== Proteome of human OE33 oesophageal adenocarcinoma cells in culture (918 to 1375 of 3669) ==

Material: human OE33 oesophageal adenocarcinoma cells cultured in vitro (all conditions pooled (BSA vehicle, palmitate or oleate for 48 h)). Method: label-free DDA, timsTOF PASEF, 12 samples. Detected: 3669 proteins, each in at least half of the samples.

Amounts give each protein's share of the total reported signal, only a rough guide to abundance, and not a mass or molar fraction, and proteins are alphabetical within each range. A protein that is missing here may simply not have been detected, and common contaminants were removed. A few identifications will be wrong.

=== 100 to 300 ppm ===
gene_name,name
AATF,Protein AATF
ABCD3,ATP-binding cassette sub-family D member 3
ABCE1,ATP-binding cassette sub-family E member 1
ABHD12,Lysophosphatidylserine lipase ABHD12
ABHD14B,Putative protein-lysine deacylase ABHD14B
ACAD9,"Complex I assembly factor ACAD9, mitochondrial"
ACADM,"Medium-chain specific acyl-CoA dehydrogenase, mitochondrial"
ACADVL,"Very long-chain specific acyl-CoA dehydrogenase, mitochondrial"
ACIN1,Apoptotic chromatin condensation inducer in the nucleus
ACOT7,Cytosolic acyl coenzyme A thioester hydrolase
ACOT9,"Acyl-coenzyme A thioesterase 9, mitochondrial"
ACOX1,Peroxisomal acyl-coenzyme A oxidase 1
ACTBL2,Beta-actin-like protein 2
ACTL6A,Actin-like protein 6A
ACTR1A,Alpha-centractin
ADAR,Double-stranded RNA-specific adenosine deaminase
ADPGK,ADP-dependent glucokinase
ADRM1,Proteasomal ubiquitin receptor ADRM1
ADSL,Adenylosuccinate lyase
AGK,"Acylglycerol kinase, mitochondrial"
AGPS,"Alkyldihydroxyacetonephosphate synthase, peroxisomal"
AIMP2,Aminoacyl tRNA synthase complex-interacting multifunctional protein 2
AIP,AH receptor-interacting protein
AKAP9,A-kinase anchor protein 9
AKR1A1,Aldo-keto reductase family 1 member A1
ALCAM,CD166 antigen
ALDH9A1,4-trimethylaminobutyraldehyde dehydrogenase
ANP32A,Acidic leucine-rich nuclear phosphoprotein 32 family member A
AP1G1,AP-1 complex subunit gamma-1
AP2A1,AP-2 complex subunit alpha-1
AP3D1,AP-3 complex subunit delta-1
ARFIP1,Arfaptin-1
ARHGAP18,Rho GTPase-activating protein 18
ARPC1A,Actin-related protein 2/3 complex subunit 1A
ARPC3,Actin-related protein 2/3 complex subunit 3
ASNS,Asparagine synthetase [glutamine-hydrolyzing]
ATOX1,Copper transport protein ATOX1
ATP1B1,Sodium/potassium-transporting ATPase subunit beta-1
ATP1B3,Sodium/potassium-transporting ATPase subunit beta-3
ATP5PO,"ATP synthase peripheral stalk subunit OSCP, mitochondrial"
ATP6V1B2/ATP6V1B1,"V-type proton ATPase subunit B, brain isoform"
ATXN10,Ataxin-10
BAG2,BAG family molecular chaperone regulator 2
BAG3,BAG family molecular chaperone regulator 3
BAG6,Large proline-rich protein BAG6
BID,BH3-interacting domain death agonist
BOP1,Ribosome biogenesis protein BOP1
BPNT1,"3'(2'),5'-bisphosphate nucleotidase 1"
BRI3BP,BRI3-binding protein
CAD,Multifunctional protein CAD
CAPG,Macrophage-capping protein
CAPN2,Calpain-2 catalytic subunit
CARS1,"Cysteine--tRNA ligase, cytoplasmic"
CASK,Peripheral plasma membrane protein CASK
CAV1,Caveolin-1
CCAR1,Cell division cycle and apoptosis regulator protein 1
CCAR2,Cell cycle and apoptosis regulator protein 2
CCDC47,PAT complex subunit CCDC47
CCDC6,Coiled-coil domain-containing protein 6
CD46,Membrane cofactor protein
CD9,CD9 antigen
CDC5L,Cell division cycle 5-like protein
CDK1,Cyclin-dependent kinase 1
CDK6,Cyclin-dependent kinase 6
CENPV,Centromere protein V
CERS2,Ceramide synthase 2
CETN2,Centrin-2
CGN,Cingulin
CHCHD3,MICOS complex subunit MIC19
CHD4,Chromodomain-helicase-DNA-binding protein 4
CIB1,Calcium and integrin-binding protein 1
CISD1,CDGSH iron-sulfur domain-containing protein 1
CKAP5,Cytoskeleton-associated protein 5
CLIP1,CAP-Gly domain-containing linker protein 1
CLIP2,CAP-Gly domain-containing linker protein 2
CLTA,Clathrin light chain A
CNN2,Calponin-2
CNOT1,CCR4-NOT transcription complex subunit 1
CNP,"2',3'-cyclic-nucleotide 3'-phosphodiesterase"
CNPY3,Protein canopy homolog 3
COG7,Conserved oligomeric Golgi complex subunit 7
COLGALT1,Procollagen galactosyltransferase 1
COPE,Coatomer subunit epsilon
COPG1,Coatomer subunit gamma-1
COPS5,COP9 signalosome complex subunit 5
COPS6,COP9 signalosome complex subunit 6
COQ9,"Ubiquinone biosynthesis protein COQ9, mitochondrial"
CORO1C,Coronin-1C
COX6B1,Cytochrome c oxidase subunit 6B1
COX6C,Cytochrome c oxidase subunit 6C
CPNE3,Copine-3
CPSF6,Cleavage and polyadenylation specificity factor subunit 6
CPSF7,Cleavage and polyadenylation specificity factor subunit 7
CRYBG1,Beta/gamma crystallin domain-containing protein 1
CRYZ,Quinone oxidoreductase
CS,"Citrate synthase, mitochondrial"
CSNK1A1/CSNK1A1L,Casein kinase I isoform alpha
CSNK2B,Casein kinase II subunit beta
CTBP1,C-terminal-binding protein 1
CUL1,Cullin-1
CWC15,Spliceosome-associated protein CWC15 homolog
CYFIP1,Cytoplasmic FMR1-interacting protein 1
CYRIB,CYFIP-related Rac1 interactor B
DAP3,Small ribosomal subunit protein mS29
DBN1,Drebrin
DCPS,m7GpppX diphosphatase
DCTD,Deoxycytidylate deaminase
DCTN2,Dynactin subunit 2
DDAH1,"N(G),N(G)-dimethylarginine dimethylaminohydrolase 1"
DDB1,DNA damage-binding protein 1
DDOST,Dolichyl-diphosphooligosaccharide--protein glycosyltransferase 48 kDa subunit
DDX1,ATP-dependent RNA helicase DDX1
DDX5,Probable ATP-dependent RNA helicase DDX5
DDX54,ATP-dependent RNA helicase DDX54
DDX6,Probable ATP-dependent RNA helicase DDX6
DENR,Density-regulated protein
DLAT,"Dihydrolipoyllysine-residue acetyltransferase component of pyruvate dehydrogenase complex, mitochondrial"
DLST,"Dihydrolipoyllysine-residue succinyltransferase component of 2-oxoglutarate dehydrogenase complex, mitochondrial"
DNAJA3,"DnaJ homolog subfamily A member 3, mitochondrial"
DNM2,Dynamin-2
DNPEP,Aspartyl aminopeptidase
DRG1,Developmentally-regulated GTP-binding protein 1
DUT,"Deoxyuridine 5'-triphosphate nucleotidohydrolase, mitochondrial"
EBP,"3-beta-hydroxysteroid-Delta(8),Delta(7)-isomerase"
EIF2A,Eukaryotic translation initiation factor 2A
EIF3C/EIF3CL,Eukaryotic translation initiation factor 3 subunit C
EIF3D,Eukaryotic translation initiation factor 3 subunit D
EIF3E,Eukaryotic translation initiation factor 3 subunit E
EIF3I,Eukaryotic translation initiation factor 3 subunit I
EIF5B,Eukaryotic translation initiation factor 5B
ELOB,Elongin-B
ENAH,Protein enabled homolog
ENSA,Alpha-endosulfine
ENY2,Transcription and mRNA export factor ENY2
EPPK1,Epiplakin
ERBB2,Receptor tyrosine-protein kinase erbB-2
ERH,Enhancer of rudimentary homolog
ERLIN2,Erlin-2
ERMP1,Endoplasmic reticulum metallopeptidase 1
ERP29,Endoplasmic reticulum resident protein 29
ESD,S-formylglutathione hydrolase
EVPL,Envoplakin
FAM107B,Protein FAM107B
FAM120A,Constitutive coactivator of PPAR-gamma-like protein 1
FBP1,"Fructose-1,6-bisphosphatase 1"
FEN1,Flap endonuclease 1
FKBP3,Peptidyl-prolyl cis-trans isomerase FKBP3
FLII,Protein flightless-1 homolog
FMR1,Fragile X messenger ribonucleoprotein 1
FTH1,Ferritin heavy chain
FTSJ3,pre-rRNA 2'-O-ribose RNA methyltransferase FTSJ3
FUBP3,Far upstream element-binding protein 3
FUS,RNA-binding protein FUS
GALE,UDP-glucose 4-epimerase
GALNT2,Polypeptide N-acetylgalactosaminyltransferase 2
GART,Trifunctional purine biosynthetic protein adenosine-3
GCLC,Glutamate--cysteine ligase catalytic subunit
GCLM,Glutamate--cysteine ligase regulatory subunit
GGCT,Gamma-glutamylcyclotransferase
GIT1,ARF GTPase-activating protein GIT1
GLOD4,Glyoxalase domain-containing protein 4
GLRX3,Glutaredoxin-3
GLYR1,Cytokine-like nuclear factor N-PAC
GMDS,"GDP-mannose 4,6 dehydratase"
GNAI2,Guanine nucleotide-binding protein G(i) subunit alpha-2
GNE,Bifunctional UDP-N-acetylglucosamine 2-epimerase/N-acetylmannosamine kinase
GNPDA1,Glucosamine-6-phosphate deaminase 1
GOSR1,Golgi SNAP receptor complex member 1
GPS1,COP9 signalosome complex subunit 1
GRHPR,Glyoxylate reductase/hydroxypyruvate reductase
GRPEL1,"GrpE protein homolog 1, mitochondrial"
GSTK1,Glutathione S-transferase kappa 1
GSTM3,Glutathione S-transferase Mu 3
GTF2I,General transcription factor II-I
H1-4,Histone H1.4
HADH,"Hydroxyacyl-coenzyme A dehydrogenase, mitochondrial"
HDAC1,Histone deacetylase 1
HEATR5B,HEAT repeat-containing protein 5B
HEBP1,Heme-binding protein 1
HEBP2,Heme-binding protein 2
HGS,Hepatocyte growth factor-regulated tyrosine kinase substrate
HIBADH,"3-hydroxyisobutyrate dehydrogenase, mitochondrial"
HK2,Hexokinase-2
HLA-C,"HLA class I histocompatibility antigen, C alpha chain"
HMGA2,High mobility group protein HMGI-C
HMGB3,High mobility group protein B3
HNRNPUL2,Heterogeneous nuclear ribonucleoprotein U-like protein 2
HOOK1,Protein Hook homolog 1
HPCAL1,Hippocalcin-like protein 1
HSD17B11,Estradiol 17-beta-dehydrogenase 11
HSD17B4,Peroxisomal multifunctional enzyme type 2
HTATIP2,Protein HTATIP2
HYDIN,Hydrocephalus-inducing protein homolog
IAH1,Isoamyl acetate-hydrolyzing esterase 1 homolog
IARS2,"Isoleucine--tRNA ligase, mitochondrial"
ID1,DNA-binding protein inhibitor ID-1
IDH3G,"Isocitrate dehydrogenase [NAD] subunit gamma, mitochondrial"
IGF2BP2,Insulin-like growth factor 2 mRNA-binding protein 2
IGF2BP3,Insulin-like growth factor 2 mRNA-binding protein 3
IPO11,Importin-11
IPO5,Importin-5
ITGB1,Integrin beta-1
ITPA,Inosine triphosphate pyrophosphatase
ITPKC,Inositol-trisphosphate 3-kinase C
JPT2,Jupiter microtubule associated homolog 2
KNOP1,Lysine-rich nucleolar protein 1
KPNA1/KPNA5,Importin subunit alpha-5
KPNA6,Importin subunit alpha-7
KTN1,Kinectin
LARP1,La-related protein 1
LETM1,Mitochondrial proton/calcium exchanger protein
LIG3,DNA ligase 3
LIN7C/LIN7A,Protein lin-7 homolog C
LMAN2,Vesicular integral-membrane protein VIP36
LRRC47,Leucine-rich repeat-containing protein 47
LSM2,U6 snRNA-associated Sm-like protein LSm2
LSM5,U6 snRNA-associated Sm-like protein LSm5
LUC7L3,Luc7-like protein 3
MACF1,"Microtubule-actin cross-linking factor 1, isoforms 1/2/3/4/5"
MACROD1,ADP-ribose glycohydrolase MACROD1
MAP2K1,Dual specificity mitogen-activated protein kinase kinase 1
MAP4,Microtubule-associated protein 4
MAPK14,Mitogen-activated protein kinase 14
MAPK3,Mitogen-activated protein kinase 3
MARS1,"Methionine--tRNA ligase, cytoplasmic"
MAT2B,Methionine adenosyltransferase 2 subunit beta
MBNL1,Muscleblind-like protein 1
MBOAT7,Membrane-bound acylglycerophosphatidylinositol O-acyltransferase MBOAT7
MCM3,DNA replication licensing factor MCM3
MCM4,DNA replication licensing factor MCM4
MCM5,DNA replication licensing factor MCM5
MEAK7,MTOR-associated protein MEAK7
MESD,LRP chaperone MESD
MGST1,Microsomal glutathione S-transferase 1
MGST3,"Glutathione S-transferase 3, mitochondrial"
MICU2,"Calcium uptake protein 2, mitochondrial"
MIX23,Protein MIX23
MLEC,Malectin
MMS19,MMS19 nucleotide excision repair protein homolog
MOB1A/MOB1B,MOB kinase activator 1A
MOV10,Helicase MOV-10
MRPL12,Large ribosomal subunit protein bL12m
MRPL45,Large ribosomal subunit protein mL45
MRPS27,Small ribosomal subunit protein mS27
MRPS30,Large ribosomal subunit protein mL65
MSH2,DNA mismatch repair protein Msh2
MTCH2,Mitochondrial carrier homolog 2
MTREX,Exosome RNA helicase MTR4
MYO1B,Unconventional myosin-Ib
NAA15,"N-alpha-acetyltransferase 15, NatA auxiliary subunit"
NAA25,"N-alpha-acetyltransferase 25, NatB auxiliary subunit"
NARS1,"Asparagine--tRNA ligase, cytoplasmic"
NAT10,RNA cytidine acetyltransferase
NCBP1,Nuclear cap-binding protein subunit 1
NCKAP1,Nck-associated protein 1
NCLN,BOS complex subunit NCLN
NDUFA13,NADH dehydrogenase [ubiquinone] 1 alpha subcomplex subunit 13
NDUFA5,NADH dehydrogenase [ubiquinone] 1 alpha subcomplex subunit 5
NDUFA6,NADH dehydrogenase [ubiquinone] 1 alpha subcomplex subunit 6
NDUFB10,NADH dehydrogenase [ubiquinone] 1 beta subcomplex subunit 10
NDUFS6,"NADH dehydrogenase [ubiquinone] iron-sulfur protein 6, mitochondrial"
NDUFV1,"NADH dehydrogenase [ubiquinone] flavoprotein 1, mitochondrial"
NDUFV2,"NADH dehydrogenase [ubiquinone] flavoprotein 2, mitochondrial"
NELFCD,Negative elongation factor C/D
NEU1,Sialidase-1
NFKB1,Nuclear factor NF-kappa-B p105 subunit
NFKB2,Nuclear factor NF-kappa-B p100 subunit
NHP2,H/ACA ribonucleoprotein complex subunit 2
NIP7,60S ribosome subunit biogenesis protein NIP7 homolog
NMI,N-myc-interactor
NOC3L,Nucleolar complex protein 3 homolog
NOMO1,BOS complex subunit NOMO1
NOP2,28S rRNA (cytosine(4447)-C(5))-methyltransferase
NOP58,Nucleolar protein 58
NOP9,Nucleolar protein 9
NPM3,Nucleoplasmin-3
NT5DC1,5'-nucleotidase domain-containing protein 1
NUDC,Nuclear migration protein nudC
NUDT5,ADP-sugar pyrophosphatase
NUP43,Nucleoporin Nup43
OGT,UDP-N-acetylglucosamine--peptide N-acetylglucosaminyltransferase 110 kDa subunit
PABPN1/BCL2L2,Polyadenylate-binding protein 2
PACSIN2,Protein kinase C and casein kinase substrate in neurons protein 2
PAFAH1B2,Platelet-activating factor acetylhydrolase IB subunit alpha2
PARD3,Partitioning defective 3 homolog
PCBP2,Poly(rC)-binding protein 2
PCK2,"Phosphoenolpyruvate carboxykinase [GTP], mitochondrial"
PDCD11,Protein RRP5 homolog
PDHA1,"Pyruvate dehydrogenase E1 component subunit alpha, somatic form, mitochondrial"
PDHB,"Pyruvate dehydrogenase E1 component subunit beta, mitochondrial"
PDLIM5,PDZ and LIM domain protein 5
PDXK,Pyridoxal kinase
PFAS,Phosphoribosylformylglycinamidine synthase
PFDN2,Prefoldin subunit 2
PFDN6,Prefoldin subunit 6
PFKM,"ATP-dependent 6-phosphofructokinase, muscle type"
PGRMC1,Membrane-associated progesterone receptor component 1
PHGDH,D-3-phosphoglycerate dehydrogenase
PIP4K2C,Phosphatidylinositol 5-phosphate 4-kinase type-2 gamma
PKP3,Plakophilin-3
PMM2,Phosphomannomutase 2
PNN,Pinin
PNPO,Pyridoxine-5'-phosphate oxidase
POFUT1,GDP-fucose protein O-fucosyltransferase 1
PPA2,"Inorganic pyrophosphatase 2, mitochondrial"
PPID,Peptidyl-prolyl cis-trans isomerase D
PPM1G,Protein phosphatase 1G
PPP1CB,Serine/threonine-protein phosphatase PP1-beta catalytic subunit
PPP2R2A,Serine/threonine-protein phosphatase 2A 55 kDa regulatory subunit B alpha isoform
PRKAG1,5'-AMP-activated protein kinase subunit gamma-1
PRKAR2A,cAMP-dependent protein kinase type II-alpha regulatory subunit
PRKCSH,Glucosidase 2 subunit beta
PRMT1,Protein arginine N-methyltransferase 1
PRMT5,Protein arginine N-methyltransferase 5
PRPF8,Pre-mRNA-processing-splicing factor 8
PRPS1,Ribose-phosphate pyrophosphokinase 1
PSMB2,Proteasome subunit beta type-2
PSMB4,Proteasome subunit beta type-4
PSMC2,26S proteasome regulatory subunit 7
PSMD11,26S proteasome non-ATPase regulatory subunit 11
PSMD14,26S proteasome non-ATPase regulatory subunit 14
PSME4,Proteasome activator complex subunit 4
PSMG4,Proteasome assembly chaperone 4
PTGES2,Prostaglandin E synthase 2
PUM3,Pumilio homolog 3
PXN,Paxillin
PYCR2,Pyrroline-5-carboxylate reductase 2
PYM1,Partner of Y14 and mago
RAB14,Ras-related protein Rab-14
RAB21,Ras-related protein Rab-21
RAB8A,Ras-related protein Rab-8A
RAD50,DNA repair protein RAD50
RAE1,mRNA export factor RAE1
RANBP2,E3 SUMO-protein ligase RanBP2
RBM12,RNA-binding protein 12
RBM14,RNA-binding protein 14
RBM17,Splicing factor 45
RFC4,Replication factor C subunit 4
RFC5,Replication factor C subunit 5
RHOA/RHOC,Transforming protein RhoA
RIF1,Telomere-associated protein RIF1
RNPEP,Aminopeptidase B
RPL34,Large ribosomal subunit protein eL34
RPP30,Ribonuclease P protein subunit p30
RPS21,Small ribosomal subunit protein eS21
RPS28,Small ribosomal subunit protein eS28
RPS3,Small ribosomal subunit protein uS3
RRM2,Ribonucleoside-diphosphate reductase subunit M2
RRP12,RRP12-like protein
RTCB,RNA-splicing ligase RtcB homolog
RTF1,RNA polymerase-associated protein RTF1 homolog
RTRAF,"RNA transcription, translation and transport factor protein"
RUVBL2,RuvB-like 2
S100A16,Protein S100-A16
SAE1,SUMO-activating enzyme subunit 1
SAFB,Scaffold attachment factor B1
SAMD9,Sterile alpha motif domain-containing protein 9
SAMM50,Sorting and assembly machinery component 50 homolog
SAP18,Histone deacetylase complex subunit SAP18
SAR1B,Small COPII coat GTPase SAR1B
SARNP,SAP domain-containing ribonucleoprotein
SART1,U4/U6.U5 tri-snRNP-associated protein 1
SCAF11,Protein SCAF11
SCP2,Sterol carrier protein 2
SDF2,Stromal cell-derived factor 2
SDF4,45 kDa calcium-binding protein
SEC11A,Signal peptidase complex catalytic subunit SEC11A
SEC13,Protein SEC13 homolog
SEC22B,Vesicle-trafficking protein SEC22b
SEC31A,Protein transport protein Sec31A
SEC62,Translocation protein SEC62
SEH1L,Nucleoporin SEH1
SERPINB2,Plasminogen activator inhibitor 2
SERPINB9,Serpin B9
SFXN1,Sideroflexin-1
SFXN3,Sideroflexin-3
SGPL1,Sphingosine-1-phosphate lyase 1
SH3BGRL3,SH3 domain-binding glutamic acid-rich-like protein 3
SH3GLB2,Endophilin-B2
SHMT1,"Serine hydroxymethyltransferase, cytosolic"
SLC16A1,Monocarboxylate transporter 1
SLC25A4,ADP/ATP translocase 1
SLFN5,Schlafen family member 5
SLK,STE20-like serine/threonine-protein kinase
SLTM,SAFB-like transcription modulator
SNRNP70,U1 small nuclear ribonucleoprotein 70 kDa
SNRPC,U1 small nuclear ribonucleoprotein C
SNU13,NHP2-like protein 1
SNW1,SNW domain-containing protein 1
SNX17,Sorting nexin-17
SNX3,Sorting nexin-3
SNX4,Sorting nexin-4
SPR,Sepiapterin reductase
SRP54,Signal recognition particle subunit SRP54
SRPK1,SRSF protein kinase 1
SRRM1,Serine/arginine repetitive matrix protein 1
SRRM2,Serine/arginine repetitive matrix protein 2
SSR4,Translocon-associated protein subunit delta
STAT1,Signal transducer and activator of transcription 1-alpha/beta
STAU1,Double-stranded RNA-binding protein Staufen homolog 1
STT3B,Dolichyl-diphosphooligosaccharide--protein glycosyltransferase subunit STT3B
STX12,Syntaxin-12
SUCLA2,"Succinate--CoA ligase [ADP-forming] subunit beta, mitochondrial"
SUGT1,Protein SGT1 homolog
SULT1A4/SULT1A3,Sulfotransferase 1A4
SUMO1,Small ubiquitin-related modifier 1
TACSTD2,Tumor-associated calcium signal transducer 2
TARDBP,TAR DNA-binding protein 43
TBC1D2,TBC1 domain family member 2A
TBL1XR1/TBL1Y/TBL1X,F-box-like/WD repeat-containing protein TBL1XR1
TCEA1,Transcription elongation factor A protein 1
TCOF1,Treacle protein
TFAM,"Transcription factor A, mitochondrial"
THRAP3,Thyroid hormone receptor-associated protein 3
THUMPD1,THUMP domain-containing protein 1
TICAM2/TMED7,TIR domain-containing adapter molecule 2
TIMM44,Mitochondrial import inner membrane translocase subunit TIM44
TIMM9,Mitochondrial import inner membrane translocase subunit Tim9
TM9SF3,Transmembrane 9 superfamily member 3
TMEM43,Transmembrane protein 43
TMX1,Thioredoxin-related transmembrane protein 1
TOMM70,Mitochondrial import receptor subunit TOM70
TPP1,Tripeptidyl-peptidase 1
TPP2,Tripeptidyl-peptidase 2
TSG101,Tumor susceptibility gene 101 protein
TSN,Translin
TTC19,"Tetratricopeptide repeat protein 19, mitochondrial"
TUBG1/TUBG2,Tubulin gamma-1 chain
TWF1,Twinfilin-1
TXNDC17,Thioredoxin domain-containing protein 17
U2AF1,Splicing factor U2AF 35 kDa subunit
U2SURP,U2 snRNP-associated SURP motif-containing protein
UBA3,NEDD8-activating enzyme E1 catalytic subunit
UBE2I,SUMO-conjugating enzyme UBC9
UBE4B,Ubiquitin conjugation factor E4 B
UBQLN2,Ubiquilin-2
UBQLN4,Ubiquilin-4
UBTF,Nucleolar transcription factor 1
UBXN1,UBX domain-containing protein 1
UMPS,Uridine 5'-monophosphate synthase
UPF1,Regulator of nonsense transcripts 1
USO1,General vesicular transport factor p115
USP14,Ubiquitin carboxyl-terminal hydrolase 14
USP5,Ubiquitin carboxyl-terminal hydrolase 5
UTP15,U3 small nucleolar RNA-associated protein 15 homolog
UXS1,UDP-glucuronic acid decarboxylase 1
VAMP8,Vesicle-associated membrane protein 8
VAPA,Vesicle-associated membrane protein-associated protein A
VASP,Vasodilator-stimulated phosphoprotein
VDAC3,Non-selective voltage-gated ion channel VDAC3
VPS25,Vacuolar protein-sorting-associated protein 25
VPS29,Vacuolar protein sorting-associated protein 29
VPS37B,Vacuolar protein sorting-associated protein 37B
WASH2P/WASH3P/WASHC1,WAS protein family homolog 2
XPO7,Exportin-7
XPOT,Exportin-T
YTHDF3,YTH domain-containing family protein 3
ZW10,Centromere/kinetochore protein zw10 homolog